## plk-1 (Serine/threonine-protein kinase plk-1), Caenorhabditis elegans

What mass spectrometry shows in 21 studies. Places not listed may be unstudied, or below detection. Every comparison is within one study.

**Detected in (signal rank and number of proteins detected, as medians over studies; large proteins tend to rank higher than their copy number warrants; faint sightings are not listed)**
• embryo: no. 540 of 1900 (1 study)
• whole animal: no. 1400 of 4700 (4 studies, 1400 to 1700)
• gonad: no. 1100 of 2500 (1 study)
• gravid adult: no. 1300 of 3400 (1 study)
• whole organism: no. 1600 of 4500 (5 studies, 940 to 2600)
• whole body: no. 1900 of 5100 (5 studies, 1100 to 2500)
• L4 larva: no. 2400 of 6000 (1 study)
• young adult: no. 3200 of 5200 (2 studies, 3000 to 3500)

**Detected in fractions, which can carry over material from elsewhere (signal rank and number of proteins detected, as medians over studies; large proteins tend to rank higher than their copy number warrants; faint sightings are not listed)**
• whole animal, insoluble fraction: no. 820 of 3900 (1 study)

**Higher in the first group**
• 1-day-old adult Caenorhabditis elegans sek-1 mutant worms; cisplatin (300 ug/ml, 6 h) vs untreated, in sek-1 mutants: 1.4× (n=4)